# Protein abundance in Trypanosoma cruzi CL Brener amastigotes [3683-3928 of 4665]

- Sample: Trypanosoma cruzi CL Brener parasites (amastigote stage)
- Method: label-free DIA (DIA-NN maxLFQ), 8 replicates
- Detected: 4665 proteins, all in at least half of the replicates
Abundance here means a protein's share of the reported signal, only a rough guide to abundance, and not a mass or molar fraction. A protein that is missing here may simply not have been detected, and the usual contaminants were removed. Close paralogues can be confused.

3683. Uncharacterized protein (Tc00.1047053507711.250) — 19 ppm
3684. non-specific serine/threonine protein kinase (Tc00.1047053506851.10) — 19 ppm
3685. Uncharacterized protein (Tc00.1047053510617.19) — 19 ppm
3686. Serine/threonine-protein kinase TOR (Tc00.1047053508231.30) — 19 ppm
3687. PH domain-containing protein (Tc00.1047053510431.190) — 19 ppm
3688. ABC transporter, putative (Tc00.1047053509693.190) — 19 ppm
3689. sn-1-specific diacylglycerol lipase (Tc00.1047053511277.620) — 19 ppm
3690. Fas-binding factor 1 C-terminal domain-containing protein (Tc00.1047053511733.120) — 19 ppm
3691. ABC transporter domain-containing protein (Tc00.1047053511725.80) — 19 ppm
3692. MGT2 magnesium transporter (Tc00.1047053509437.60) — 19 ppm
3693. Uncharacterized protein (Tc00.1047053509023.170) — 19 ppm
3694. Papain-like cysteine peptidase (Tc00.1047053511751.166) — 19 ppm
3695. B30.2/SPRY domain-containing protein (Tc00.1047053507093.80) — 19 ppm
3696. Uncharacterized protein (Tc00.1047053511821.50) — 19 ppm
3697. TRUD domain-containing protein (Tc00.1047053474339.9) — 19 ppm
3698. Mitochondrial membrane-anchored protein domain-containing protein (Tc00.1047053509721.40) — 19 ppm
3699. CobW/HypB/UreG nucleotide-binding domain-containing protein (Tc00.1047053511589.90) — 19 ppm
3700. Uncharacterized protein (Tc00.1047053508815.50) — 19 ppm
3701. Uncharacterized protein (Tc00.1047053508273.50) — 18 ppm
3702. Hexosyltransferase (Tc00.1047053508929.20) — 18 ppm
3703. Uncharacterized protein (Tc00.1047053508823.130) — 18 ppm
3704. Ubiquitin-like domain-containing protein (Tc00.1047053508273.70) — 18 ppm
3705. mitogen-activated protein kinase kinase (Tc00.1047053511075.60) — 18 ppm
3706. Uncharacterized protein (Tc00.1047053511529.50) — 18 ppm
3707. Programmed cell death 6 protein-like, putative (Tc00.1047053507099.50) — 18 ppm
3708. Bardet-Biedl syndrome 9 protein (Tc00.1047053507507.30) — 18 ppm
3709. Farnesyl pyrophosphate synthase, putative (Tc00.1047053511823.70) — 18 ppm
3710. Probable eukaryotic initiation factor 4A (Tc00.1047053503555.40) — 18 ppm
3711. DUF7623 domain-containing protein (Tc00.1047053508533.10) — 18 ppm
3712. Ubiquitin-like domain-containing protein (Tc00.1047053509179.60) — 18 ppm
3713. Uncharacterized protein (Tc00.1047053504425.100) — 18 ppm
3714. TATA element modulatory factor 1 TATA binding domain-containing protein (Tc00.1047053506179.40) — 18 ppm
3715. Uncharacterized protein (Tc00.1047053506627.100) — 18 ppm
3716. AAA+ ATPase domain-containing protein (Tc00.1047053511071.181) — 18 ppm
3717. Rubisco LSMT substrate-binding domain-containing protein (Tc00.1047053505807.160) — 18 ppm
3718. Transmembrane protein (Tc00.1047053507539.10) — 18 ppm
3719. Adenosine deaminase (Tc00.1047053508987.39) — 18 ppm
3720. Uncharacterized protein (Tc00.1047053510683.20) — 18 ppm
3721. Uncharacterized protein (Tc00.1047053506327.40) — 18 ppm
3722. RRM domain-containing protein (Tc00.1047053509561.110) — 18 ppm
3723. tRNA(Phe) 7-[(3-amino-3-carboxypropyl)-4-demethylwyosine(37)-N(4)]-methyltransferase (Tc00.1047053511483.30) — 18 ppm
3724. Mitochondrial carrier protein, putative (Tc00.1047053504109.70) — 18 ppm
3725. Uncharacterized protein (Tc00.1047053506577.5) — 18 ppm
3726. Large ribosomal subunit protein uL15/eL18 domain-containing protein (Tc00.1047053507057.10) — 18 ppm
3727. Uncharacterized protein (Tc00.1047053510647.20) — 18 ppm
3728. Uncharacterized protein (Tc00.1047053507711.160) — 18 ppm
3729. Large ribosomal subunit protein uL4m (Tc00.1047053504149.130) — 18 ppm
3730. Uncharacterized protein (Tc00.1047053419703.10) — 18 ppm
3731. Uncharacterized protein (Tc00.1047053503521.20) — 18 ppm
3732. Uncharacterized protein (Tc00.1047053511001.210) — 18 ppm
3733. Damage-specific DNA binding protein, putative (Tc00.1047053510643.130) — 18 ppm
3734. GPI-anchor transamidase subunit 8, putative (Tc00.1047053511277.450) — 18 ppm
3735. Uncharacterized protein (Tc00.1047053510759.170) — 18 ppm
3736. protein-serine/threonine phosphatase (Tc00.1047053509007.70) — 18 ppm
3737. Uncharacterized protein (Tc00.1047053504029.70) — 18 ppm
3738. Uncharacterized protein (Tc00.1047053510973.20) — 18 ppm
3739. Prolyl 4-hydroxylase alpha subunit domain-containing protein (Tc00.1047053507057.40) — 18 ppm
3740. Uncharacterized protein (Tc00.1047053506147.100) — 18 ppm
3741. Cytosolic factor SEC14, putative (Tc00.1047053510293.20) — 18 ppm
3742. Vacuolar sorting protein, putative (Tc00.1047053508479.290) — 18 ppm
3743. Uncharacterized protein (Tc00.1047053506009.50) — 18 ppm
3744. Lipid droplet-associated hydrolase (Tc00.1047053508207.160) — 18 ppm
3745. Uncharacterized protein (Tc00.1047053510173.80) — 18 ppm
3746. Uncharacterized protein (Tc00.1047053508461.200) — 18 ppm
3747. Cytosolic carboxypeptidase-like protein 5 (Tc00.1047053504013.70) — 18 ppm
3748. NADP-dependent alcohol hydrogenase, putative (Tc00.1047053508677.80) — 18 ppm
3749. Uncharacterized protein (Tc00.1047053509161.80) — 18 ppm
3750. Protein pelota homolog (Tc00.1047053508207.135) — 18 ppm
3751. Uncharacterized protein (Tc00.1047053506789.230) — 18 ppm
3752. TATA box-binding protein-like 1 (Tc00.1047053503809.149) — 18 ppm
3753. Zn-finger protein, putative (Tc00.1047053509669.40) — 18 ppm
3754. Ribosomal protein L2, putative (Tc00.1047053507061.20) — 18 ppm
3755. Aminoacylase, putative (Tc00.1047053506363.70) — 18 ppm
3756. Isopentenyl-diphosphate delta-isomerase, putative (Tc00.1047053510431.10) — 18 ppm
3757. Basal body protein (Tc00.1047053511589.20) — 18 ppm
3758. Uncharacterized protein (Tc00.1047053511817.70) — 18 ppm
3759. Uncharacterized protein (Tc00.1047053510311.160) — 18 ppm
3760. Uncharacterized protein (Tc00.1047053511523.90) — 18 ppm
3761. Mitochondrial small ribosomal subunit Rsm22 (Tc00.1047053507667.20) — 18 ppm
3762. Uncharacterized protein (Tc00.1047053506885.110) — 18 ppm
3763. G10 protein (Tc00.1047053510187.260) — 18 ppm
3764. Trimethylguanosine synthase (Tc00.1047053510381.60) — 18 ppm
3765. RWD domain-containing protein (Tc00.1047053507949.20) — 18 ppm
3766. C-1-tetrahydrofolate synthase, cytoplasmic, putative (Tc00.1047053509509.20) — 18 ppm
3767. Trichohyalin (Tc00.1047053510531.40) — 18 ppm
3768. Serine/threonine protein phosphatase, putative (Tc00.1047053508323.190) — 18 ppm
3769. Uncharacterized protein (Tc00.1047053503579.60) — 18 ppm
3770. J domain-containing protein (Tc00.1047053506193.10) — 18 ppm
3771. Leucine-rich repeat protein, putative (Tc00.1047053510329.100) — 18 ppm
3772. Cytochrome c oxidase copper chaperone, putative (Tc00.1047053506691.64) — 17 ppm
3773. Mitochondrial inner membrane protease ATP23 (Tc00.1047053503781.40) — 17 ppm
3774. Large ribosomal subunit protein bL21m (Tc00.1047053510989.40) — 17 ppm
3775. Plectin-like protein, putative (Tc00.1047053503897.110) — 17 ppm
3776. Retrotransposon hot spot (RHS) protein, putative (Tc00.1047053506843.40) — 17 ppm
3777. Uncharacterized protein (Tc00.1047053506147.120) — 17 ppm
3778. protein-histidine N-methyltransferase (Tc00.1047053506511.70) — 17 ppm
3779. RNA pseudouridylate synthase protein, putative (Tc00.1047053506625.249) — 17 ppm
3780. Uncharacterized protein (Tc00.1047053506581.20) — 17 ppm
3781. Uncharacterized protein (Tc00.1047053508973.110) — 17 ppm
3782. Enoyl-CoA hydratase/isomerase domain-containing protein (Tc00.1047053509747.30) — 17 ppm
3783. AB hydrolase-1 domain-containing protein (Tc00.1047053508731.20) — 17 ppm
3784. Protein kinase, putative (Tc00.1047053511127.330) — 17 ppm
3785. K Homology domain-containing protein (Tc00.1047053506831.10) — 17 ppm
3786. Protein DPCD (Tc00.1047053511801.40) — 17 ppm
3787. DNA primase (Tc00.1047053511809.70) — 17 ppm
3788. Uncharacterized protein (Tc00.1047053509747.10) — 17 ppm
3789. Uncharacterized protein (Tc00.1047053503879.90) — 17 ppm
3790. G-actin binding protein, putative (Srv2) — 17 ppm
3791. Cilia- and flagella-associated protein 61 N-terminal domain-containing protein (Tc00.1047053508209.130) — 17 ppm
3792. Uncharacterized protein (Tc00.1047053506559.510) — 17 ppm
3793. Cap-specific mRNA (nucleoside-2'-O-)-methyltransferase 1 (Tc00.1047053506247.320) — 17 ppm
3794. Transmembrane protein (Tc00.1047053510119.30) — 17 ppm
3795. Uncharacterized protein (Tc00.1047053504105.180) — 17 ppm
3796. Transmembrane protein (Tc00.1047053504231.10) — 17 ppm
3797. Uncharacterized protein (Tc00.1047053507739.80) — 17 ppm
3798. Retrotransposon hot spot (RHS) protein, putative (Tc00.1047053511011.10) — 17 ppm
3799. Nudix hydrolase domain-containing protein (Tc00.1047053510351.120) — 17 ppm
3800. Uncharacterized protein (Tc00.1047053507673.30) — 17 ppm
3801. DNA-directed RNA polymerase subunit (Tc00.1047053504105.30) — 17 ppm
3802. Uncharacterized protein (Tc00.1047053508277.200) — 17 ppm
3803. Uncharacterized protein (Tc00.1047053504029.60) — 17 ppm
3804. ADP-ribosylation factor-like protein 2 (Tc00.1047053506295.80) — 17 ppm
3805. Uncharacterized protein (Tc00.1047053508397.50) — 17 ppm
3806. Uncharacterized protein (Tc00.1047053506229.20) — 17 ppm
3807. Surface glycoprotein, putative (Tc00.1047053510129.20) — 17 ppm
3808. Dynein light chain (Tc00.1047053508897.100) — 17 ppm
3809. Uncharacterized protein (Tc00.1047053510313.20) — 17 ppm
3810. Uncharacterized protein (Tc00.1047053506739.40) — 17 ppm
3811. Uncharacterized protein (Tc00.1047053509859.30) — 17 ppm
3812. UDP-N-acetylglucosamine diphosphorylase (Tc00.1047053504153.180) — 17 ppm
3813. Protein kinase, putative (Tc00.1047053511855.70) — 17 ppm
3814. Mucin TcMUCII, putative (Tc00.1047053507429.70) — 17 ppm
3815. Uncharacterized protein (Tc00.1047053503829.30) — 17 ppm
3816. C-CAP/cofactor C-like domain-containing protein (Tc00.1047053506505.50) — 17 ppm
3817. Kinesin, putative (Tc00.1047053511127.200) — 17 ppm
3818. KATNIP domain-containing protein (Tc00.1047053508347.150) — 17 ppm
3819. Uncharacterized protein (Tc00.1047053508175.180) — 17 ppm
3820. Uncharacterized protein (Tc00.1047053508387.40) — 17 ppm
3821. Uncharacterized protein (Tc00.1047053503753.20) — 17 ppm
3822. cAMP-specific phosphodiesterase, putative (Tc00.1047053506625.80) — 17 ppm
3823. Uncharacterized protein (Tc00.1047053510099.110) — 17 ppm
3824. ACT domain-containing protein (Tc00.1047053504215.50) — 17 ppm
3825. Guanine nucleotide-binding protein subunit beta-like protein (Tc00.1047053506195.250) — 17 ppm
3826. Serine/threonine protein kinase, putative (Tc00.1047053506945.350) — 17 ppm
3827. Rab3 GTPase-activating protein catalytic subunit (Tc00.1047053510089.50) — 17 ppm
3828. Uncharacterized protein (Tc00.1047053482319.10) — 17 ppm
3829. Dynein heavy chain, putative (Tc00.1047053508815.179) — 16 ppm
3830. Uncharacterized protein (Tc00.1047053510421.100) — 16 ppm
3831. Uncharacterized protein (Tc00.1047053508347.110) — 16 ppm
3832. Calponin-homology (CH) domain-containing protein (Tc00.1047053506265.200) — 16 ppm
3833. C-CAP/cofactor C-like domain-containing protein (Tc00.1047053508851.140) — 16 ppm
3834. Uncharacterized protein (Tc00.1047053507947.10) — 16 ppm
3835. FHA domain-containing protein (Tc00.1047053511319.20) — 16 ppm
3836. Ankyrin repeat protein (Tc00.1047053504625.80) — 16 ppm
3837. ubiquitinyl hydrolase 1 (Tc00.1047053507887.20) — 16 ppm
3838. J domain-containing protein (Tc00.1047053510187.330) — 16 ppm
3839. Leucine-rich repeat protein, putative (Tc00.1047053509029.70) — 16 ppm
3840. Uncharacterized protein (Tc00.1047053510747.120) — 16 ppm
3841. ERF1 methyltransferase catalytic subunit (Tc00.1047053511711.30) — 16 ppm
3842. RRP12 HEAT domain-containing protein (Tc00.1047053504153.170) — 16 ppm
3843. Uncharacterized protein (Tc00.1047053511303.110) — 16 ppm
3844. ALP3 (ALP3) — 16 ppm
3845. Uncharacterized protein (Tc00.1047053511363.4) — 16 ppm
3846. Thymine dioxygenase JBP1-A (JBP1A) — 16 ppm
3847. B-block binding subunit of TFIIIC domain-containing protein (Tc00.1047053506227.240) — 16 ppm
3848. ABC1 protein, putative (Tc00.1047053503847.90) — 16 ppm
3849. EMG1/NEP1 methyltransferase (Tc00.1047053511621.259) — 16 ppm
3850. DNA-dependent RNA polymerases, putative (Tc00.1047053511801.44) — 16 ppm
3851. Uncharacterized protein (Tc00.1047053506367.140) — 16 ppm
3852. Present in the outer mitochondrial membrane proteome 34 (Tc00.1047053507817.60) — 16 ppm
3853. HOOK N-terminal domain-containing protein (Tc00.1047053509059.80) — 16 ppm
3854. DNA ligase (Tc00.1047053506945.80) — 16 ppm
3855. Uncharacterized protein (Tc00.1047053506775.180) — 16 ppm
3856. Uncharacterized protein (Tc00.1047053506929.50) — 16 ppm
3857. CCHC-type domain-containing protein (Tc00.1047053508851.160) — 16 ppm
3858. R3H domain-containing protein (Tc00.1047053508827.44) — 16 ppm
3859. RRM domain-containing protein (Tc00.1047053506959.110) — 16 ppm
3860. CDC16 (Tc00.1047053508307.180) — 16 ppm
3861. TFIIH basal transcription factor subunit (Tc00.1047053507949.154) — 16 ppm
3862. Uncharacterized protein (Tc00.1047053509567.60) — 16 ppm
3863. Elongation factor 1-alpha (EF-1-alpha), putative (Tc00.1047053508461.130) — 16 ppm
3864. AAA+ ATPase domain-containing protein (Tc00.1047053507021.100) — 16 ppm
3865. Protein-serine/threonine kinase (Tc00.1047053509875.170) — 16 ppm
3866. Serine/threonine protein kinase, putative (Tc00.1047053506739.190) — 16 ppm
3867. Threonylcarbamoyladenosine tRNA methylthiotransferase (Tc00.1047053511511.20) — 16 ppm
3868. Uncharacterized protein (Tc00.1047053511351.20) — 16 ppm
3869. EF-hand domain-containing protein (Tc00.1047053507817.40) — 16 ppm
3870. Conserved oligomeric Golgi complex subunit 2 (Tc00.1047053504827.110) — 16 ppm
3871. Guanine nucleotide-binding protein-like 1 (Tc00.1047053506287.150) — 16 ppm
3872. Vacuolar iron transporter 1 (Tc00.1047053510329.120) — 16 ppm
3873. Uncharacterized protein (Tc00.1047053510143.90) — 16 ppm
3874. Metal-dependent protein hydrolase (Tc00.1047053511559.20) — 16 ppm
3875. Aminopeptidase P1, putative (Tc00.1047053507081.110) — 16 ppm
3876. t-SNARE coiled-coil homology domain-containing protein (Tc00.1047053508209.159) — 16 ppm
3877. Uncharacterized protein (Tc00.1047053506673.30) — 16 ppm
3878. Cytochrome b5 domain-containing protein 1 (Tc00.1047053506853.40) — 16 ppm
3879. Uncharacterized protein (Tc00.1047053504427.30) — 16 ppm
3880. Uncharacterized protein (Tc00.1047053507017.60) — 16 ppm
3881. Kinetochore interacting protein 2 (Tc00.1047053509601.50) — 16 ppm
3882. UDP-GlcNAc:polypeptide N-acetylglucosaminyltransferase (Tc00.1047053503511.10) — 16 ppm
3883. C2 domain-containing protein (Tc00.1047053504147.240) — 16 ppm
3884. Methyltransferase, putative (Tc00.1047053508095.20) — 16 ppm
3885. RING-type domain-containing protein (Tc00.1047053508277.190) — 16 ppm
3886. Cysteine peptidase inhibitor (Tc00.1047053506801.80) — 16 ppm
3887. J domain-containing protein (Tc00.1047053507063.180) — 16 ppm
3888. PIG-P domain-containing protein (Tc00.1047053508307.100) — 16 ppm
3889. Rhodanese domain-containing protein (Tc00.1047053506625.90) — 16 ppm
3890. Tubulin tyrosine ligase, putative (Tc00.1047053506885.270) — 16 ppm
3891. glutamine synthetase (Tc00.1047053503405.10) — 16 ppm
3892. NUC153 domain-containing protein (Tc00.1047053511257.20) — 16 ppm
3893. K Homology domain-containing protein (Tc00.1047053506605.100) — 16 ppm
3894. Protein arginine methyltransferase NDUFAF7 (Tc00.1047053509459.40) — 16 ppm
3895. Transmembrane protein (Tc00.1047053507007.40) — 16 ppm
3896. Kinesin, putative (Tc00.1047053510611.30) — 16 ppm
3897. Aminoglycoside phosphotransferase domain-containing protein (Tc00.1047053509109.30) — 16 ppm
3898. Uncharacterized protein (Tc00.1047053508461.40) — 16 ppm
3899. Uncharacterized protein (Tc00.1047053504109.170) — 16 ppm
3900. Coiled-coil domain-containing protein (Tc00.1047053507663.30) — 16 ppm
3901. Kinesin, putative (Tc00.1047053507627.9) — 16 ppm
3902. tRNA (guanine(26)-N(2))-dimethyltransferase (Tc00.1047053511857.40) — 16 ppm
3903. Nitroreductase, putative (Tc00.1047053510611.60) — 16 ppm
3904. Transmembrane protein (Tc00.1047053511261.150) — 16 ppm
3905. Uncharacterized protein (Tc00.1047053418221.30) — 16 ppm
3906. Uncharacterized protein (Tc00.1047053508479.300) — 16 ppm
3907. Thiopurine S-methyltransferase (Tc00.1047053503651.30) — 16 ppm
3908. Importin N-terminal domain-containing protein (Tc00.1047053503579.50) — 16 ppm
3909. histone deacetylase (Tc00.1047053507063.270) — 16 ppm
3910. Uncharacterized protein (Tc00.1047053511661.30) — 16 ppm
3911. Methyltransferase type 11 domain-containing protein (Tc00.1047053507491.130) — 16 ppm
3912. Radial spoke protein 11 (Tc00.1047053510355.230) — 16 ppm
3913. Uncharacterized protein (Tc00.1047053511859.50) — 16 ppm
3914. Serine/threonine protein kinase, putative (Tc00.1047053511245.240) — 15 ppm
3915. Pantothenate kinase subunit, putative (Tc00.1047053506779.80) — 15 ppm
3916. Protein kinase, putative (Tc00.1047053503715.40) — 15 ppm
3917. 200 kDa antigen p200 (Tc00.1047053503939.130) — 15 ppm
3918. Uncharacterized protein (Tc00.1047053508851.200) — 15 ppm
3919. Uncharacterized protein (Tc00.1047053509161.34) — 15 ppm
3920. AAA+ ATPase domain-containing protein (Tc00.1047053511507.110) — 15 ppm
3921. Endosomal trafficking protein RME-8, putative (Tc00.1047053506941.9) — 15 ppm
3922. Glutathione synthetase (Tc00.1047053506659.30) — 15 ppm
3923. Mitochondrial carrier protein (Tc00.1047053509805.190) — 15 ppm
3924. Uncharacterized protein (Tc00.1047053508317.70) — 15 ppm
3925. Transmembrane protein (Tc00.1047053508643.20) — 15 ppm
3926. FAD-dependent oxidoreductase domain-containing protein 1 (Tc00.1047053503525.40) — 15 ppm
3927. Dispersed gene family protein 1 (DGF-1), putative (Tc00.1047053506191.39) — 15 ppm
3928. COP9 signalosome complex subunit 5 (Tc00.1047053509901.140) — 15 ppm